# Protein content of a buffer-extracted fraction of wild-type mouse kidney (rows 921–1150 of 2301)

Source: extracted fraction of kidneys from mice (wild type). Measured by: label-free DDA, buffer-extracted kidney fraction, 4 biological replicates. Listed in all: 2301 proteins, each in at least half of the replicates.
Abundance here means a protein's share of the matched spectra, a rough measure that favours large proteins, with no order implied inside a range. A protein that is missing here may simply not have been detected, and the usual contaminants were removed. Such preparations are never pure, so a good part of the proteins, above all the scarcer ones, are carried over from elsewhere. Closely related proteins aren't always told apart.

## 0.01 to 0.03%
gene_name,name,known_location
Abcc3,ATP-binding cassette sub-family C member 3,basolateral cell membrane and basal cell membrane
Abcc4,ATP-binding cassette sub-family C member 4,basolateral cell membrane and apical cell membrane
Acat2,"Acetyl-CoA acetyltransferase, cytosolic",cytoplasm and cytosol
Acsl5,Long-chain-fatty-acid--CoA ligase 5,mitochondrion and endoplasmic reticulum
Adam10,Disintegrin and metalloproteinase domain-containing protein 10,cell membrane and Golgi
Adk,Adenosine kinase,nucleus and cytoplasm
Afg3l1,Mitochondrial inner membrane m-AAA protease component AFG3L1,mitochondrion
Akr1b10,aldose reductase,
Alyref/Alyref2,THO complex subunit 4,nucleus and cytoplasm
Ano6,Anoctamin-6,cell membrane
Ap1m1,AP-1 complex subunit mu-1,Golgi and cytoplasmic vesicle
Ap2a1,AP-2 complex subunit alpha-1,cell membrane and membrane
Ap2s1,AP-2 complex subunit sigma,cell membrane and membrane
App,Amyloid-beta precursor protein,cell membrane and membrane
Arpc3,Actin-related protein 2/3 complex subunit 3,cytoplasm and cytoskeleton
Atp5me,"ATP synthase F(0) complex subunit e, mitochondrial",mitochondrion
Bcs1l,Mitochondrial chaperone BCS1,mitochondrion
Bdh2,Dehydrogenase/reductase SDR family member 6,cytoplasm
Bsnd,Barttin,basolateral cell membrane
C2cd2l,Phospholipid transfer protein C2CD2L,endoplasmic reticulum and cell membrane
Cap1,Adenylyl cyclase-associated protein 1,cell membrane
Capzb,F-actin-capping protein subunit beta,cytoplasm and cytoskeleton
Ccar1,Cell division cycle and apoptosis regulator protein 1,cytoplasm and perinuclear region
Cct4,T-complex protein 1 subunit delta,cytoplasm and melanosome
Cd63,CD63 antigen,cell membrane and lysosome
Cd81,CD81 antigen,cell membrane and basolateral cell membrane
Chchd4,Mitochondrial intermembrane space import and assembly protein 40,mitochondrion
Chp1,Calcineurin B homologous protein 1,nucleus and cytoplasm
Clcnkb,Chloride channel protein ClC-Kb,basolateral cell membrane
Clptm1,Putative lipid scramblase CLPTM1,membrane
Clta,Clathrin light chain A,cytoplasmic vesicle membrane and membrane
Copb1,Coatomer subunit beta,cytoplasm and Golgi
Copg1,Coatomer subunit gamma-1,cytoplasm and cytosol
Coq8a,Coenzyme Q8A,
Cstb,Cystatin-B,cytoplasm
Dab2,Disabled homolog 2,cytoplasmic vesicle and clathrin-coated vesicle membrane
Dars1,"Aspartate--tRNA ligase, cytoplasmic",cytoplasm
Dars2,"Aspartate--tRNA ligase, mitochondrial",mitochondrion
Dcakd,Dephospho-CoA kinase domain-containing protein,
Ddx39b,Spliceosome RNA helicase Ddx39b,nucleus and cytoplasm
Decr2,"Peroxisomal 2,4-dienoyl-CoA reductase [(3E)-enoyl-CoA-producing]",peroxisome
Dhodh,"Dihydroorotate dehydrogenase (quinone), mitochondrial",mitochondrion
Dhrs3,Short-chain dehydrogenase/reductase 3,membrane
Dhtkd1,2-oxoadipate dehydrogenase complex component E1,mitochondrion
Dhx8/Dhx15,ATP-dependent RNA helicase DHX8,nucleus
Dlg4,Disks large homolog 4,
Dmxl1,DmX-like protein 1,
Dnajb11,DnaJ homolog subfamily B member 11,endoplasmic reticulum
Dnm1,dynamin GTPase,
Dpm1,Dolichol-phosphate mannosyltransferase subunit 1,endoplasmic reticulum
Eci3,"Enoyl-CoA delta isomerase 3, peroxisomal",peroxisome
Egf,Pro-epidermal growth factor,membrane
Eif3b,Eukaryotic translation initiation factor 3 subunit B,cytoplasm and stress granule
Eif3l,Eukaryotic translation initiation factor 3 subunit L,cytoplasm
Eif6,Eukaryotic translation initiation factor 6,cytoplasm and nucleus
Emc2,ER membrane protein complex subunit 2,endoplasmic reticulum
Emc7,Endoplasmic reticulum membrane protein complex subunit 7,endoplasmic reticulum
Epb41l1,Band 4.1-like protein 1,cytoplasm and cytoskeleton
Erlec1,Endoplasmic reticulum lectin 1,endoplasmic reticulum
Fabp3,"Fatty acid-binding protein, heart",cytoplasm
Fam151a,Protein FAM151A,membrane
Fam234a,Protein FAM234A,membrane
Fga,Fibrinogen alpha chain,secreted
Fkbp2,Peptidyl-prolyl cis-trans isomerase FKBP2,endoplasmic reticulum
Fxyd2,Sodium/potassium-transporting ATPase subunit gamma,membrane
G3bp1,Ras GTPase-activating protein-binding protein 1,cytoplasm and cytosol
Galns,N-acetylgalactosamine-6-sulfatase,lysosome
Galnt4/Galnt2,Polypeptide N-acetylgalactosaminyltransferase 4,Golgi
Gc,Vitamin D-binding protein,secreted
Gfm2,"Ribosome-releasing factor 2, mitochondrial",mitochondrion
Glb1l,Beta-galactosidase-1-like protein,secreted
Gnaq,Guanine nucleotide-binding protein G(q) subunit alpha,cell membrane and Golgi
Gnpat,Dihydroxyacetone phosphate acyltransferase,peroxisome
Gsta3,Glutathione S-transferase A3,cytoplasm
H1-4,Histone H1.4,nucleus and chromosome
H2-D1,"H-2 class I histocompatibility antigen, alpha chain",membrane
H2-K1,"H-2 class I histocompatibility antigen, K-B alpha chain",membrane
H2ac4/H2ac6/H2ac7/…,Histone H2A type 1-B,nucleus and chromosome
H2bc7/H2bc14/H2bc1/…,Histone H2B type 1-F/J/L,nucleus and chromosome
Hccs,Holocytochrome c-type synthase,mitochondrion and membrane
Hm13,Signal peptide peptidase,endoplasmic reticulum and membrane
Hmox2,Heme oxygenase 2,microsome membrane and endoplasmic reticulum
Hnrnpa0,Heterogeneous nuclear ribonucleoprotein A0,nucleus
Hnrnpul2,Heterogeneous nuclear ribonucleoprotein U-like protein 2,nucleus
Hpn,Serine protease hepsin,apical cell membrane and cell membrane
Hscb,Iron-sulfur cluster co-chaperone protein HscB,cytoplasm and mitochondrion
Hsd17b12,Very-long-chain 3-oxoacyl-CoA reductase,endoplasmic reticulum
Hykk,Hydroxylysine kinase,cytoplasm
Ilf2,Interleukin enhancer-binding factor 2,nucleus and nucleolus
Ilvbl,2-hydroxyacyl-CoA lyase 2,endoplasmic reticulum
Iqgap2,Ras GTPase-activating-like protein IQGAP2,
Isoc1,Isochorismatase domain-containing protein 1,
Kgd4,Alpha-ketoglutarate dehydrogenase component 4,mitochondrion
Kras,GTPase KRas,cell membrane and endomembrane system
Lamb1,Laminin subunit beta-1,secreted and extracellular space
Lamp2,Lysosome-associated membrane glycoprotein 2,lysosome and endosome membrane
Lcp1,Plastin-2,cytoplasm and cytoskeleton
Lgmn,Legumain,lysosome
Lin7b/Lin7c/Lin7a,Protein lin-7 homolog B,cell membrane and basolateral cell membrane
Lnpep,Leucyl-cystinyl aminopeptidase,cell membrane and endomembrane system
M6pr,Cation-dependent mannose-6-phosphate receptor,lysosome
Maip1,"m-AAA protease-interacting protein 1, mitochondrial",mitochondrion
Manf,Mesencephalic astrocyte-derived neurotrophic factor,secreted and endoplasmic reticulum
Maoa,Amine oxidase [flavin-containing] A,mitochondrion
Mat2a,S-adenosylmethionine synthase isoform type-2,
Mcat,"Malonyl-CoA-acyl carrier protein transacylase, mitochondrial",mitochondrion
Mfn2,Mitofusin-2,mitochondrion
Mrpl11,Large ribosomal subunit protein uL11m,mitochondrion
Mrpl37,Large ribosomal subunit protein mL37,mitochondrion
Mrpl38,Large ribosomal subunit protein mL38,mitochondrion
Mrpl4,Large ribosomal subunit protein uL4m,mitochondrion
Mrpl40,Large ribosomal subunit protein mL40,mitochondrion
Mrpl44,Large ribosomal subunit protein mL44,mitochondrion
Mrpl9,Large ribosomal subunit protein bL9m,mitochondrion
Mrps27,Small ribosomal subunit protein mS27,cytoplasm and mitochondrion
Msrb2,"Methionine-R-sulfoxide reductase B2, mitochondrial",mitochondrion
Mtatp8,ATP synthase F(0) complex subunit 8,mitochondrion
Mtnd1,NADH-ubiquinone oxidoreductase chain 1,mitochondrion
Mtx2,Metaxin-2,mitochondrion
Naca,"Nascent polypeptide-associated complex subunit alpha, muscle-specific form",cytoplasm and nucleus
Naga,Alpha-N-acetylgalactosaminidase,lysosome
Napsa,Napsin-A,secreted
Nat8b-ps/Nat8f2/Nat8f1,N-acetyltransferase 8B,endoplasmic reticulum
Ncln,BOS complex subunit NCLN,endoplasmic reticulum
Nipsnap3b,Protein NipSnap homolog 3B,cytoplasm and cytosol
Nsdhl,"Sterol-4-alpha-carboxylate 3-dehydrogenase, decarboxylating",endoplasmic reticulum and lipid droplet
Nt5c3a,Cytosolic 5'-nucleotidase 3A,cytoplasm
Nup205,Nucleoporin 205,
Nup98,Nuclear pore complex protein Nup98-Nup96,nucleus and nuclear pore complex
Ociad1,OCIA domain-containing protein 1,endosome
Pa2g4,Proliferation-associated protein 2G4,cytoplasm and nucleus
Pbld1,Phenazine biosynthesis-like domain-containing protein 1,
Pdcd6ip,Programmed cell death 6-interacting protein,cytoplasm and cytosol
Pdia5,Protein disulfide-isomerase A5,endoplasmic reticulum
Pdk1,"[Pyruvate dehydrogenase (acetyl-transferring)] kinase isozyme 1, mitochondrial",mitochondrion
Pex5,Peroxisomal targeting signal 1 receptor,cytoplasm and cytosol
Pfkm,"ATP-dependent 6-phosphofructokinase, muscle type",cytoplasm and cell projection
Pgm1,Phosphoglucomutase-1,cytoplasm
Pgrmc1,Membrane-associated progesterone receptor component 1,microsome membrane and endoplasmic reticulum
Pgrmc2,Membrane-associated progesterone receptor component 2,membrane and nucleus
Plpbp,Pyridoxal phosphate homeostasis protein,
Pmpca,Mitochondrial-processing peptidase subunit alpha,mitochondrion
Pmpcb,Mitochondrial-processing peptidase subunit beta,mitochondrion
Pnpt1,"Polyribonucleotide nucleotidyltransferase 1, mitochondrial",cytoplasm and mitochondrion
Ppa1,Inorganic pyrophosphatase,cytoplasm
Ppox,Protoporphyrinogen oxidase,mitochondrion
Ppp2r1a,Serine/threonine-protein phosphatase 2A 65 kDa regulatory subunit A alpha isoform,cytoplasm and nucleus
Prpf19,Pre-mRNA-processing factor 19,nucleus and nucleoplasm
Prpf6,Pre-mRNA-processing factor 6,nucleus and nucleoplasm
Psma3,Proteasome subunit alpha type-3,cytoplasm and nucleus
Psmb1,Proteasome subunit beta type-1,cytoplasm and nucleus
Psmb3,Proteasome subunit beta type-3,cytoplasm and nucleus
Psmb5,Proteasome subunit beta type-5,cytoplasm and nucleus
Psmc2,26S proteasome regulatory subunit 7,cytoplasm
Psmc6,26S proteasome regulatory subunit 10B,cytoplasm and nucleus
Psmd3,26S proteasome non-ATPase regulatory subunit 3,
Psme1,Proteasome activator complex subunit 1,
Pxmp4,Peroxisomal membrane protein 4,peroxisome
Qars1,Glutaminyl-tRNA synthetase 1,
Rab10,Ras-related protein Rab-10,cytoplasmic vesicle membrane and Golgi
Rab5b,Ras-related protein Rab-5B,cell membrane and early endosome membrane
Rbbp7,Histone-binding protein RBBP7,nucleus
Rbm39,RNA binding motif protein 39,
Rdh19,Retinol dehydrogenase 19,
Rhog,Rho-related GTP-binding protein RhoG,cell membrane
Rpl17,Large ribosomal subunit protein uL22,cytoplasm
Rpl18a,Large ribosomal subunit protein eL20,cytoplasm
Rpl23a,Large ribosomal subunit protein uL23,cytoplasm and nucleus
Rpl24,Large ribosomal subunit protein eL24,cytoplasm
Rpl26,Large ribosomal subunit protein uL24,cytoplasm
Rpl32,Large ribosomal subunit protein eL32,cytoplasm
Rpl36,Large ribosomal subunit protein eL36,cytoplasm and cytosol
Rpl37a,Large ribosomal subunit protein eL43,cytoplasm
Rplp2,Large ribosomal subunit protein P2,
Rps19,Small ribosomal subunit protein eS19,cytoplasm and nucleus
Rps21,Small ribosomal subunit protein eS21,cytoplasm and cytosol
Rps25,Small ribosomal subunit protein eS25,cytoplasm
Rps6,Small ribosomal subunit protein eS6,cytoplasm and nucleus
Rrbp1,Ribosome-binding protein 1,endoplasmic reticulum
Rtn4,Reticulon-4,endoplasmic reticulum and cell membrane
Ruvbl1,RuvB-like 1,nucleus and nucleoplasm
Serpina1a/Serpina1c,Alpha-1-antitrypsin 1-1,secreted
Sf3b3,Splicing factor 3B subunit 3,nucleus
Sfxn5,Sideroflexin-5,mitochondrion
Shmt1,"Serine hydroxymethyltransferase, cytosolic",cytoplasm
Slc16a2,Monocarboxylate transporter 8,cell membrane and apical cell membrane
Slc22a2,Solute carrier family 22 member 2,basolateral cell membrane and basal cell membrane
Slc22a6,Solute carrier family 22 member 6,basolateral cell membrane and basal cell membrane
Slc25a21,Mitochondrial 2-oxodicarboxylate carrier,mitochondrion
Slc25a24,Mitochondrial adenyl nucleotide antiporter SLC25A24,mitochondrion
Slc26a1,Sulfate anion transporter 1,cell membrane and basolateral cell membrane
Slc27a4,Long-chain fatty acid transport protein 4,endoplasmic reticulum
Slc5a11,Sodium/myo-inositol cotransporter 2,membrane and apical cell membrane
Slc5a9,Sodium/glucose cotransporter 4,cell membrane
Slc7a8,Large neutral amino acids transporter small subunit 2,cell membrane and basolateral cell membrane
Slco1a5/Slco1a6/Slco1a4,Solute carrier organic anion transporter family member 1A5,cell membrane and basal cell membrane
Snrpb/Snrpn,Small nuclear ribonucleoprotein-associated protein B,cytoplasm and cytosol
Snx2,Sorting nexin-2,early endosome membrane and cell projection
Spcs2,Signal peptidase complex subunit 2,endoplasmic reticulum
Spg7,Mitochondrial inner membrane m-AAA protease component paraplegin,mitochondrion
Srprb,Signal recognition particle receptor subunit beta,endoplasmic reticulum
Srrt,Serrate RNA effector molecule homolog,nucleus and nucleoplasm
Stoml2,"Stomatin-like protein 2, mitochondrial",cell membrane and mitochondrion
Stx7,Syntaxin-7,early endosome membrane
Sugct,Succinyl-CoA:glutarate CoA-transferase,mitochondrion
Taldo1,Transaldolase,nucleus and cytoplasm
Tardbp,TAR DNA binding protein,
Tbrg4,FAST kinase domain-containing protein 4,mitochondrion
Tfrc,Transferrin receptor protein 1,cell membrane and melanosome
Timm23,Mitochondrial import inner membrane translocase subunit Tim23,mitochondrion
Tmed2,Transmembrane emp24 domain-containing protein 2,cytoplasmic vesicle membrane and cytoplasmic vesicle
Tmem33,Transmembrane protein 33,endoplasmic reticulum and melanosome
Tmx2,Thioredoxin-related transmembrane protein 2,endoplasmic reticulum and mitochondrion
Tmx3,Protein disulfide-isomerase TMX3,endoplasmic reticulum
Tpm3,Tropomyosin alpha-3 chain,cytoplasm and cytoskeleton
Tuba4a,Tubulin alpha-4A chain,cytoplasm and cytoskeleton
Tubb2a,Tubulin beta-2A chain,cytoplasm and cytoskeleton
Txn,Thioredoxin,nucleus and cytoplasm
U2af1,U2 small nuclear ribonucleoprotein auxiliary factor (U2AF) 1,
Ugdh,UDP-glucose 6-dehydrogenase,
Ugt1a6,UDP-glucuronosyltransferase 1A6,microsome and endoplasmic reticulum
Ugt2a2/Ugt2a1/Ugt2a3,UDP-glucuronosyltransferase 2A2,membrane
Vill,Villin-like protein,
Vnn1,Pantetheinase,cell membrane
Vps13a,Intermembrane lipid transfer protein VPS13A,mitochondrion and endoplasmic reticulum
Vps26a,Vacuolar protein sorting-associated protein 26A,cytoplasm and endosome membrane
Vps35,Vacuolar protein sorting-associated protein 35,cytoplasm and membrane
Ybx1/Ybx3/Ybx2,Y-box-binding protein 1,cytoplasm and nucleus
Yme1l1,ATP-dependent zinc metalloprotease YME1L1,mitochondrion
Ywhab,14-3-3 protein beta/alpha,cytoplasm and melanosome